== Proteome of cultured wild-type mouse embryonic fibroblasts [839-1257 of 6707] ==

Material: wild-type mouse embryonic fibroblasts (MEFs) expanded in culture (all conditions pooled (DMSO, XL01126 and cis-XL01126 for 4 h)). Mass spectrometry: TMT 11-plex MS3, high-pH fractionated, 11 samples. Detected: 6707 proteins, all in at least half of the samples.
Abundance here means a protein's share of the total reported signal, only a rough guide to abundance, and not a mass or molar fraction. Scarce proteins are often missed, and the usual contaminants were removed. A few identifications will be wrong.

Rank	Symbol	Description	Share (%)
839	Ube3a	Ubiquitin-protein ligase E3A	0.024
840	Tjp1	Tight junction protein 1	0.024
841	Apeh	Acylamino-acid-releasing enzyme	0.024
842	Ak2	Adenylate kinase 2, mitochondrial	0.024
843	Ddx17	Probable ATP-dependent RNA helicase DDX17	0.024
844	Mia3	Transport and Golgi organization protein 1 homolog	0.024
845	Lox	Protein-lysine 6-oxidase	0.024
846	Pfkm	ATP-dependent 6-phosphofructokinase, muscle type	0.024
847	Flot2	Flotillin-2	0.024
848	Kif1b	Kinesin-like protein KIF1B	0.024
849	Eif5	Eukaryotic translation initiation factor 5	0.024
850	Atxn10	Ataxin-10	0.024
851	Rps26	Small ribosomal subunit protein eS26	0.024
852	Tomm70	Mitochondrial import receptor subunit TOM70	0.024
853	Aimp1	Aminoacyl tRNA synthase complex-interacting multifunctional protein 1	0.024
854	Cdk1	Cyclin-dependent kinase 1	0.024
855	Arfgap1	ADP-ribosylation factor GTPase-activating protein 1	0.024
856	Dnpep	Aspartyl aminopeptidase	0.024
857	Actr1b	Beta-centractin	0.024
858	Xpo5	Exportin-5	0.023
859	Hadhb	Trifunctional enzyme subunit beta, mitochondrial	0.023
860	Mid1	E3 ubiquitin-protein ligase Midline-1	0.023
861	Stat3	Signal transducer and activator of transcription 3	0.023
862	Ehd4	EH domain-containing protein 4	0.023
863	Dnajc3	DnaJ homolog subfamily C member 3	0.023
864	Fkbp4	Peptidyl-prolyl cis-trans isomerase FKBP4	0.023
865	Snrpa1	U2 small nuclear ribonucleoprotein A'	0.023
866	Rnpep	Aminopeptidase B	0.023
867	Ufm1	Ubiquitin-fold modifier 1	0.023
868	Eif4b	Eukaryotic translation initiation factor 4B	0.023
869	Erp29	Endoplasmic reticulum resident protein 29	0.023
870	Pafah1b2	Platelet-activating factor acetylhydrolase IB subunit alpha2	0.023
871	Akr1b1	Aldo-keto reductase family 1 member B1	0.023
872	Pgls	6-phosphogluconolactonase	0.023
873	Cyb5r1	NADH-cytochrome b5 reductase 1	0.023
874	Ywhaq	14-3-3 protein theta	0.023
875	Snx4	Sorting nexin-4	0.023
876	Stt3a	Dolichyl-diphosphooligosaccharide--protein glycosyltransferase subunit STT3A	0.023
877	Pin4	Peptidyl-prolyl cis-trans isomerase NIMA-interacting 4	0.023
878	Supt16h	FACT complex subunit SPT16	0.023
879	Sec63	Translocation protein SEC63 homolog	0.023
880	Pgm3	Phosphoacetylglucosamine mutase	0.023
881	Arfgef2	Brefeldin A-inhibited guanine nucleotide-exchange protein 2	0.023
882	Sf3a1	Splicing factor 3A subunit 1	0.023
883	Eci1	Enoyl-CoA delta isomerase 1, mitochondrial	0.023
884	Eif3m	Eukaryotic translation initiation factor 3 subunit M	0.023
885	Rps25	Small ribosomal subunit protein eS25	0.023
886	Anxa7	Annexin A7	0.023
887	Septin5	Septin-5	0.023
888	Capn1	Calpain-1 catalytic subunit	0.023
889	Man2a1	Alpha-mannosidase 2	0.023
890	Gtpbp4	GTP-binding protein 4	0.023
891	Capza1	F-actin-capping protein subunit alpha-1	0.023
892	Idh3g	Isocitrate dehydrogenase [NAD] subunit gamma 1, mitochondrial	0.023
893	Pgm2	Phosphopentomutase	0.023
894	Sec62	Translocation protein SEC62	0.023
895	Edc4	Enhancer of mRNA-decapping protein 4	0.023
896	Hnrnpul2	Heterogeneous nuclear ribonucleoprotein U-like protein 2	0.023
897	Slc25a13	Electrogenic aspartate/glutamate antiporter SLC25A13, mitochondrial	0.023
898	FAM120A	Constitutive coactivator of PPAR-gamma-like protein 1	0.023
899	Mtdh	Protein LYRIC	0.023
900	Spag9	C-Jun-amino-terminal kinase-interacting protein 4	0.023
901	Atad3a	ATPase family AAA domain-containing protein 3A	0.023
902	Cfl2	Cofilin-2	0.022
903	Tpd52	Tumor protein D52	0.022
904	Srm	Spermidine synthase	0.022
905	Uap1l1	UDP-N-acetylhexosamine pyrophosphorylase-like protein 1	0.022
906	Trio	Triple functional domain protein	0.022
907	Cpne1	Copine-1	0.022
908	Cyp20a1	Cytochrome P450 20A1	0.022
909	Bin1	Myc box-dependent-interacting protein 1	0.022
910	Nsfl1c	NSFL1 cofactor p47	0.022
911	Srsf3	Serine/arginine-rich splicing factor 3	0.022
912	Ddost	Dolichyl-diphosphooligosaccharide--protein glycosyltransferase 48 kDa subunit	0.022
913	Prpf40a	Pre-mRNA-processing factor 40 homolog A	0.022
914	Tbc1d8b	TBC1 domain family member 8B	0.022
915	Cemip	Cell migration-inducing and hyaluronan-binding protein	0.022
916	Ppp2ca	Serine/threonine-protein phosphatase 2A catalytic subunit alpha isoform	0.022
917	Aco1	Cytoplasmic aconitate hydratase	0.022
918	Srprb	Signal recognition particle receptor subunit beta	0.022
919	Sdha	Succinate dehydrogenase [ubiquinone] flavoprotein subunit, mitochondrial	0.022
920	Txnl1	Thioredoxin-like protein 1	0.022
921	Myo5a	Unconventional myosin-Va	0.022
922	Snrnp70	U1 small nuclear ribonucleoprotein 70 kDa	0.022
923	Dlst	Dihydrolipoyllysine-residue succinyltransferase component of 2-oxoglutarate dehydrogenase complex, mitochondrial	0.022
924	Scpep1	Retinoid-inducible serine carboxypeptidase	0.022
925	Ube2v1	Ubiquitin-conjugating enzyme E2 variant 1	0.022
926	Usp45	Ubiquitin carboxyl-terminal hydrolase 45	0.022
927	Sae1	SUMO-activating enzyme subunit 1	0.022
928	Tomm34	Mitochondrial import receptor subunit TOM34	0.022
929	Ppa1	Inorganic pyrophosphatase	0.022
930	Srrm2	Serine/arginine repetitive matrix protein 2	0.022
931	Cep170	Centrosomal protein of 170 kDa	0.022
932	Alcam	CD166 antigen	0.022
933	Nop2	28S rRNA (cytosine-C(5))-methyltransferase	0.022
934	Suclg2	Succinate--CoA ligase [GDP-forming] subunit beta, mitochondrial	0.022
935	Eif3g	Eukaryotic translation initiation factor 3 subunit G	0.022
936	Ptpn23	Tyrosine-protein phosphatase non-receptor type 23	0.022
937	Iars2	Isoleucine--tRNA ligase, mitochondrial	0.022
938	Tgfb1i1	Transforming growth factor beta-1-induced transcript 1 protein	0.022
939	Atp5mg	ATP synthase F(0) complex subunit g, mitochondrial	0.022
940	Atp13a1	Endoplasmic reticulum transmembrane helix translocase	0.021
941	Cul1	Cullin-1	0.021
942	Ahsa1	Activator of 90 kDa heat shock protein ATPase homolog 1	0.021
943	Aldh7a1	Alpha-aminoadipic semialdehyde dehydrogenase	0.021
944	Acadl	Long-chain specific acyl-CoA dehydrogenase, mitochondrial	0.021
945	Rpl35	Large ribosomal subunit protein uL29	0.021
946	Tbcd	Tubulin-specific chaperone D	0.021
947	Ptms	Parathymosin	0.021
948	Etfb	Electron transfer flavoprotein subunit beta	0.021
949	Kpna6	Importin subunit alpha-7	0.021
950	Comt	Catechol O-methyltransferase	0.021
951	Pacsin2	Protein kinase C and casein kinase substrate in neurons protein 2	0.021
952	Manf	Mesencephalic astrocyte-derived neurotrophic factor	0.021
953	Tmx3	Protein disulfide-isomerase TMX3	0.021
954	Stxbp1	Syntaxin-binding protein 1	0.021
955	Ncapd2	Condensin complex subunit 1	0.021
956	Btf3	Transcription factor BTF3	0.021
957	Atp5pd	ATP synthase peripheral stalk subunit d, mitochondrial	0.021
958	Nexn	Nexilin	0.021
959	Exoc4	Exocyst complex component 4	0.021
960	Elp1	Elongator complex protein 1	0.021
961	Hgs	Hepatocyte growth factor-regulated tyrosine kinase substrate	0.021
962	Ubap2l	Ubiquitin-associated protein 2-like	0.021
963	Ccdc6	Coiled-coil domain-containing protein 6	0.021
964	Rbm39	RNA-binding protein 39	0.021
965	Api5	Apoptosis inhibitor 5	0.021
966	Cbr2	Carbonyl reductase [NADPH] 2	0.021
967	Mfge8	Lactadherin	0.021
968	Lrrc40	Leucine-rich repeat-containing protein 40	0.021
969	Atp5f1c	ATP synthase F(1) complex subunit gamma, mitochondrial	0.021
970	Psmb5	Proteasome subunit beta type-5	0.021
971	Ncstn	Nicastrin	0.021
972	Smarca5	SWI/SNF-related matrix-associated actin-dependent regulator of chromatin subfamily A member 5	0.021
973	Pik3c2a	Phosphatidylinositol 4-phosphate 3-kinase C2 domain-containing subunit alpha	0.021
974	Acad9	Complex I assembly factor ACAD9, mitochondrial	0.021
975	Vps13c	Intermembrane lipid transfer protein VPS13C	0.021
976	Sorcs2	VPS10 domain-containing receptor SorCS2	0.021
977	Mtrex	Exosome RNA helicase MTR4	0.021
978	Ppp2r2a	Serine/threonine-protein phosphatase 2A 55 kDa regulatory subunit B alpha isoform	0.021
979	Grpel1	GrpE protein homolog 1, mitochondrial	0.021
980	Sgta	Small glutamine-rich tetratricopeptide repeat-containing protein alpha	0.021
981	Ufl1	E3 UFM1-protein ligase 1	0.021
982	Drg1	Developmentally-regulated GTP-binding protein 1	0.021
983	Atxn2l	Ataxin-2-like protein	0.021
984	Mcm4	DNA replication licensing factor MCM4	0.021
985	Slc25a11	Mitochondrial 2-oxoglutarate/malate carrier protein	0.021
986	Slc12a4	Solute carrier family 12 member 4	0.021
987	Ddx46	Probable ATP-dependent RNA helicase DDX46	0.021
988	Sorbs2	Sorbin and SH3 domain-containing protein 2	0.021
989	Afap1	Actin filament-associated protein 1	0.02
990	Tnk2	Activated CDC42 kinase 1	0.02
991	Agps	Alkyldihydroxyacetonephosphate synthase, peroxisomal	0.02
992	Dlg1	Disks large homolog 1	0.02
993	Mtco2	Cytochrome c oxidase subunit 2	0.02
994	Ppp3ca	Protein phosphatase 3 catalytic subunit alpha	0.02
995	Farsa	Phenylalanine--tRNA ligase alpha subunit	0.02
996	Puf60	Poly(U)-binding-splicing factor PUF60	0.02
997	Specc1l	Cytospin-A	0.02
998	P4ha2	Prolyl 4-hydroxylase subunit alpha-2	0.02
999	Rock1	Rho-associated protein kinase 1	0.02
1000	Ddx6	Probable ATP-dependent RNA helicase DDX6	0.02
1001	Atp6v1c1	V-type proton ATPase subunit C 1	0.02
1002	Mical2	[F-actin]-monooxygenase MICAL2	0.02
1003	Mcm2	DNA replication licensing factor MCM2	0.02
1004	Ankfy1	Rabankyrin-5	0.02
1005	Mlec	Malectin	0.02
1006	Metap2	Methionine aminopeptidase 2	0.02
1007	Rb1cc1	RB1-inducible coiled-coil protein 1	0.02
1008	Aldh3a2	Aldehyde dehydrogenase family 3 member A2	0.02
1009	Dbn1	Drebrin	0.02
1010	Prkaca	cAMP-dependent protein kinase catalytic subunit alpha	0.02
1011	Tbc1d15	TBC1 domain family member 15	0.02
1012	Aprt	Adenine phosphoribosyltransferase	0.02
1013	Hmgcs1	Hydroxymethylglutaryl-CoA synthase, cytoplasmic	0.02
1014	Rab3gap2	Rab3 GTPase-activating protein non-catalytic subunit	0.02
1015	Dusp3	Dual specificity protein phosphatase 3	0.02
1016	Dsp	Desmoplakin	0.02
1017	Hk2	Hexokinase-2	0.02
1018	Stx12	Syntaxin-12	0.02
1019	Trmt13	tRNA:m(4)X modification enzyme TRM13 homolog	0.02
1020	Hexb	Beta-hexosaminidase subunit beta	0.02
1021	Eif3e	Eukaryotic translation initiation factor 3 subunit E	0.02
1022	Adprh	ADP-ribosylhydrolase ARH1	0.02
1023	Ankrd17	Ankyrin repeat domain-containing protein 17	0.02
1024	Psmb7	Proteasome subunit beta type-7	0.02
1025	Fstl1	Follistatin-related protein 1	0.02
1026	Tcof1	Treacle protein	0.02
1027	Pafah1b1	Platelet-activating factor acetylhydrolase IB subunit beta	0.02
1028	Kpna3	Importin subunit alpha-4	0.02
1029	Ptpa	Serine/threonine-protein phosphatase 2A activator	0.02
1030	Mical1	[F-actin]-monooxygenase MICAL1	0.02
1031	Lman2	Vesicular integral-membrane protein VIP36	0.02
1032	Lamp2	Lysosome-associated membrane glycoprotein 2	0.02
1033	Elob	Elongin-B	0.02
1034	Marcksl1	MARCKS-related protein	0.02
1035	Cbr1	Carbonyl reductase [NADPH] 1	0.02
1036	Napa	Alpha-soluble NSF attachment protein	0.02
1037	Rrp12	RRP12-like protein	0.02
1038	Apex1	DNA repair nuclease/redox regulator APEX1	0.02
1039	Afg3l2	Mitochondrial inner membrane m-AAA protease component AFG3L2	0.02
1040	Chordc1	Cysteine and histidine-rich domain-containing protein 1	0.02
1041	Uqcrc1	Cytochrome b-c1 complex subunit 1, mitochondrial	0.02
1042	Cycs	Cytochrome c, somatic	0.019
1043	Ptk7	Inactive tyrosine-protein kinase 7	0.019
1044	Mta2	Metastasis-associated protein MTA2	0.019
1045	Dek	Protein DEK	0.019
1046	Acaa2	3-ketoacyl-CoA thiolase, mitochondrial	0.019
1047	Fkbp11	Peptidyl-prolyl cis-trans isomerase FKBP11	0.019
1048	Asl	Argininosuccinate lyase	0.019
1049	Ruvbl2	RuvB-like 2	0.019
1050	Sbds	Ribosome maturation protein SBDS	0.019
1051	Phldb1	Pleckstrin homology-like domain family B member 1	0.019
1052	Washc5	WASH complex subunit 5	0.019
1053	Dis3	Exosome complex exonuclease RRP44	0.019
1054	Itsn1	Intersectin-1	0.019
1055	Hp1bp3	Heterochromatin protein 1-binding protein 3	0.019
1056	Map1s	Microtubule-associated protein 1S	0.019
1057	Smarcc1	SWI/SNF complex subunit SMARCC1	0.019
1058	Atp2b1	Plasma membrane calcium-transporting ATPase 1	0.019
1059	Rplp1	Large ribosomal subunit protein P1	0.019
1060	Cpe	Carboxypeptidase E	0.019
1061	Plxna1	Plexin-A1	0.019
1062	Heatr5a	HEAT repeat-containing protein 5A	0.019
1063	Tubb6	Tubulin beta-6 chain	0.019
1064	Crkl	Crk-like protein	0.019
1065	Synpo	Synaptopodin	0.019
1066	Smarca4	SWI/SNF-related matrix-associated actin-dependent regulator of chromatin subfamily A member 4	0.019
1067	Filip1l	Filamin A-interacting protein 1-like	0.019
1068	Ublcp1	Ubiquitin-like domain-containing CTD phosphatase 1	0.019
1069	Umps	Uridine 5'-monophosphate synthase	0.019
1070	Gpsm1	G-protein-signaling modulator 1	0.019
1071	Dnajb1	DnaJ homolog subfamily B member 1	0.019
1072	Atg3	Ubiquitin-like-conjugating enzyme ATG3	0.019
1073	Eppk1	Epiplakin	0.019
1074	Prkcd	Protein kinase C delta type	0.019
1075	Gmds	GDP-mannose 4,6 dehydratase	0.019
1076	Dnaja1	DnaJ homolog subfamily A member 1	0.019
1077	Fkbp3	Peptidyl-prolyl cis-trans isomerase FKBP3	0.019
1078	Cul3	Cullin-3	0.019
1079	Srsf1	Serine/arginine-rich splicing factor 1	0.019
1080	Nup98	Nuclear pore complex protein Nup98-Nup96	0.019
1081	Luzp1	Leucine zipper protein 1	0.019
1082	Eif3f	Eukaryotic translation initiation factor 3 subunit F	0.019
1083	Nup133	Nuclear pore complex protein Nup133	0.019
1084	Npr3	Atrial natriuretic peptide receptor 3	0.019
1085	Ndufs3	NADH dehydrogenase [ubiquinone] iron-sulfur protein 3, mitochondrial	0.019
1086	Atp6v1h	V-type proton ATPase subunit H	0.019
1087	Ap1g1	AP-1 complex subunit gamma-1	0.019
1088	Rabgap1	Rab GTPase-activating protein 1	0.019
1089	Ascc3	Activating signal cointegrator 1 complex subunit 3	0.019
1090	Opa1	Dynamin-like GTPase OPA1, mitochondrial	0.019
1091	Elavl1	ELAV-like protein 1	0.019
1092	Wwc2	Protein WWC2	0.019
1093	Gpd2	Glycerol-3-phosphate dehydrogenase, mitochondrial	0.018
1094	Ahcyl1	S-adenosylhomocysteine hydrolase-like protein 1	0.018
1095	Polr2b	DNA-directed RNA polymerase II subunit RPB2	0.018
1096	Bicd2	Protein bicaudal D homolog 2	0.018
1097	Rps15	Small ribosomal subunit protein uS19	0.018
1098	Akap9	A-kinase anchor protein 9	0.018
1099	Palm	Paralemmin-1	0.018
1100	Tor1aip1	Torsin-1A-interacting protein 1	0.018
1101	Dhx29	ATP-dependent RNA helicase DHX29	0.018
1102	Srsf5	Serine/arginine-rich splicing factor 5	0.018
1103	Eif6	Eukaryotic translation initiation factor 6	0.018
1104	Ilf2	Interleukin enhancer-binding factor 2	0.018
1105	Dbnl	Drebrin-like protein	0.018
1106	Nup93	Nuclear pore complex protein Nup93	0.018
1107	Sh3kbp1	SH3 domain-containing kinase-binding protein 1	0.018
1108	Pdcd11	Protein RRP5 homolog	0.018
1109	Nasp	Nuclear autoantigenic sperm protein	0.018
1110	Lrrc8c	Volume-regulated anion channel subunit LRRC8C	0.018
1111	Psma6	Proteasome subunit alpha type-6	0.018
1112	Snx3	Sorting nexin-3	0.018
1113	Palmd	Palmdelphin	0.018
1114	Strap	Serine-threonine kinase receptor-associated protein	0.018
1115	Adh5	Alcohol dehydrogenase class-3	0.018
1116	Trnt1	CCA tRNA nucleotidyltransferase 1, mitochondrial	0.018
1117	Vps4b	Vacuolar protein sorting-associated protein 4B	0.018
1118	Zc3h15	Zinc finger CCCH domain-containing protein 15	0.018
1119	Dnajb11	DnaJ homolog subfamily B member 11	0.018
1120	Camk2g	Calcium/calmodulin-dependent protein kinase type II subunit gamma	0.018
1121	Afdn	Afadin	0.018
1122	Syne2	Nesprin-2	0.018
1123	Snrpd2	Small nuclear ribonucleoprotein Sm D2	0.018
1124	Pxdn	Peroxidasin homolog	0.018
1125	Smchd1	Structural maintenance of chromosomes flexible hinge domain-containing protein 1	0.018
1126	Stau1	Double-stranded RNA-binding protein Staufen homolog 1	0.018
1127	Dbi	Acyl-CoA-binding protein	0.018
1128	Csrp2	Cysteine and glycine-rich protein 2	0.018
1129	Fmn1	Formin-1	0.018
1130	Nup214	Nuclear pore complex protein Nup214	0.018
1131	Fbln5	Fibulin-5	0.018
1132	Blvra	Biliverdin reductase A	0.018
1133	Dkc1	H/ACA ribonucleoprotein complex subunit DKC1	0.018
1134	Smtn	Smoothelin	0.018
1135	Galnt2	Polypeptide N-acetylgalactosaminyltransferase 2	0.018
1136	Phactr3	Phosphatase and actin regulator 3	0.018
1137	Arpc3	Actin-related protein 2/3 complex subunit 3	0.018
1138	Vwa8	von Willebrand factor A domain-containing protein 8	0.018
1139	Letm1	Mitochondrial proton/calcium exchanger protein	0.018
1140	Arfgap3	ADP-ribosylation factor GTPase-activating protein 3	0.018
1141	Csrp1	Cysteine and glycine-rich protein 1	0.017
1142	Dnmt1	DNA (cytosine-5)-methyltransferase 1	0.017
1143	Prrc2a	Protein PRRC2A	0.017
1144	Capns1	Calpain small subunit 1	0.017
1145	Eps15l1	Epidermal growth factor receptor substrate 15-like 1	0.017
1146	Vasp	Vasodilator-stimulated phosphoprotein	0.017
1147	Rflnb	Refilin-B	0.017
1148	Uba3	NEDD8-activating enzyme E1 catalytic subunit	0.017
1149	Rpl37a	Large ribosomal subunit protein eL43	0.017
1150	Cops6	COP9 signalosome complex subunit 6	0.017
1151	Stam	Signal transducing adapter molecule 1	0.017
1152	Atp5pb	ATP synthase peripheral stalk subunit b, mitochondrial	0.017
1153	Lrrc47	Leucine-rich repeat-containing protein 47	0.017
1154	Cdv3	Protein CDV3	0.017
1155	Snap47	Synaptosomal-associated protein 47	0.017
1156	Mydgf	Myeloid-derived growth factor	0.017
1157	Acads	Short-chain specific acyl-CoA dehydrogenase, mitochondrial	0.017
1158	Sucla2	Succinate--CoA ligase [ADP-forming] subunit beta, mitochondrial	0.017
1159	S100a13	Protein S100-A13	0.017
1160	Golga4	Golgin subfamily A member 4	0.017
1161	Pdcd5	Programmed cell death protein 5	0.017
1162	Ago2	Protein argonaute-2	0.017
1163	Mob1b/Mob1a	MOB kinase activator 1B	0.017
1164	Ak3	GTP:AMP phosphotransferase AK3, mitochondrial	0.017
1165	Arf5	ADP-ribosylation factor 5	0.017
1166	Washc2	WASH complex subunit 2	0.017
1167	Naa25	N-alpha-acetyltransferase 25, NatB auxiliary subunit	0.017
1168	Gfm1	Elongation factor G, mitochondrial	0.017
1169	Epb41l3	Band 4.1-like protein 3	0.017
1170	Cyp51a1	Lanosterol 14-alpha demethylase	0.017
1171	Prpf19	Pre-mRNA-processing factor 19	0.017
1172	Ptges3	Prostaglandin E synthase 3	0.017
1173	Emc8	ER membrane protein complex subunit 8	0.017
1174	Mpp1	55 kDa erythrocyte membrane protein	0.017
1175	Peak1	Inactive tyrosine-protein kinase PEAK1	0.017
1176	Ssrp1	FACT complex subunit SSRP1	0.017
1177	Cops3	COP9 signalosome complex subunit 3	0.017
1178	Tuba1a/Tuba3a	Tubulin alpha-1A chain	0.017
1179	Prrc1	Protein PRRC1	0.017
1180	Hnrnpul1	Heterogeneous nuclear ribonucleoprotein U-like protein 1	0.017
1181	Ccdc47	PAT complex subunit CCDC47	0.017
1182	Arl3	ADP-ribosylation factor-like protein 3	0.017
1183	Ptcd3	Small ribosomal subunit protein mS39	0.017
1184	Pmm2	Phosphomannomutase 2	0.017
1185	Adk	Adenosine kinase	0.017
1186	Ddx19a	ATP-dependent RNA helicase DDX19A	0.017
1187	Napg	Gamma-soluble NSF attachment protein	0.017
1188	Park7	Parkinson disease protein 7 homolog	0.017
1189	Sec24a	Protein transport protein Sec24A	0.016
1190	Efl1	Elongation factor-like GTPase 1	0.016
1191	Ndufb10	NADH dehydrogenase [ubiquinone] 1 beta subcomplex subunit 10	0.016
1192	Nt5c2	Cytosolic purine 5'-nucleotidase	0.016
1193	Rab5b	Ras-related protein Rab-5B	0.016
1194	Ywhab	14-3-3 protein beta/alpha	0.016
1195	Coro1b	Coronin-1B	0.016
1196	Fam3c	Protein FAM3C	0.016
1197	Itga3	Integrin alpha-3	0.016
1198	Piezo1	Piezo-type mechanosensitive ion channel component 1	0.016
1199	Mcm5	DNA replication licensing factor MCM5	0.016
1200	Eif3k	Eukaryotic translation initiation factor 3 subunit K	0.016
1201	Cert1	Ceramide transfer protein	0.016
1202	Mcm6	DNA replication licensing factor MCM6	0.016
1203	Cul5	Cullin-5	0.016
1204	Eif3i	Eukaryotic translation initiation factor 3 subunit I	0.016
1205	Tm9sf4	Transmembrane 9 superfamily member 4	0.016
1206	Csnk2a2	Casein kinase II subunit alpha'	0.016
1207	Pdgfrb	Platelet-derived growth factor receptor beta	0.016
1208	Epha4	Ephrin type-A receptor 4	0.016
1209	Usp4	Ubiquitin carboxyl-terminal hydrolase 4	0.016
1210	Ttll12	Tubulin--tyrosine ligase-like protein 12	0.016
1211	Tns3	Tensin-3	0.016
1212	Gfer	FAD-linked sulfhydryl oxidase ALR	0.016
1213	Diaph1	Protein diaphanous homolog 1	0.016
1214	Sec11a	Signal peptidase complex catalytic subunit SEC11A	0.016
1215	Ostf1	Osteoclast-stimulating factor 1	0.016
1216	Nploc4	Nuclear protein localization protein 4 homolog	0.016
1217	Ralb	Ras-related protein Ral-B	0.016
1218	Rrm1	Ribonucleoside-diphosphate reductase large subunit	0.016
1219	Abcf2	ATP-binding cassette sub-family F member 2	0.016
1220	Mthfd2	Bifunctional methylenetetrahydrofolate dehydrogenase/cyclohydrolase, mitochondrial	0.016
1221	Sod2	Superoxide dismutase [Mn], mitochondrial	0.016
1222	Kpna2	Importin subunit alpha-1	0.016
1223	Sun2	SUN domain-containing protein 2	0.016
1224	Chmp4b	Charged multivesicular body protein 4b	0.016
1225	Serpine1	Plasminogen activator inhibitor 1	0.016
1226	Ufd1	Ubiquitin recognition factor in ER-associated degradation protein 1	0.016
1227	Cdc5l	Cell division cycle 5-like protein	0.016
1228	Luc7l2	Putative RNA-binding protein Luc7-like 2	0.016
1229	Acaa1a	3-ketoacyl-CoA thiolase A, peroxisomal	0.016
1230	Usp7	Ubiquitin carboxyl-terminal hydrolase 7	0.016
1231	Ap1b1	AP-1 complex subunit beta-1	0.016
1232	Irgm1	Immunity-related GTPase family M protein 1	0.016
1233	Vps26a	Vacuolar protein sorting-associated protein 26A	0.016
1234	Pdha1	Pyruvate dehydrogenase E1 component subunit alpha, somatic form, mitochondrial	0.016
1235	Necap2	Adaptin ear-binding coat-associated protein 2	0.016
1236	Pdap1	28 kDa heat- and acid-stable phosphoprotein	0.016
1237	Atp6v1e1	V-type proton ATPase subunit E 1	0.016
1238	Nop58	Nucleolar protein 58	0.016
1239	Lbr	Delta(14)-sterol reductase LBR	0.016
1240	Tmem43	Transmembrane protein 43	0.016
1241	Lamc1	Laminin subunit gamma-1	0.016
1242	Rras	Ras-related protein R-Ras	0.016
1243	Hsd17b10	3-hydroxyacyl-CoA dehydrogenase type-2	0.016
1244	Ubqln2	Ubiquilin-2	0.016
1245	Dock1	Dedicator of cytokinesis protein 1	0.016
1246	Gvin1	Interferon-induced very large GTPase 1	0.016
1247	Supt5h	Transcription elongation factor SPT5	0.016
1248	Smarcc2	SWI/SNF complex subunit SMARCC2	0.016
1249	Rbm28	RNA-binding protein 28	0.016
1250	Scyl1	N-terminal kinase-like protein	0.016
1251	Ndufs2	NADH dehydrogenase [ubiquinone] iron-sulfur protein 2, mitochondrial	0.016
1252	Golga2	Golgin subfamily A member 2	0.016
1253	Tra2b	Transformer-2 protein homolog beta	0.016
1254	Stat6	Signal transducer and transcription activator 6	0.016
1255	Ykt6	Synaptobrevin homolog YKT6	0.016
1256	Specc1	Cytospin-B	0.016
1257	Pfkl	ATP-dependent 6-phosphofructokinase, liver type	0.016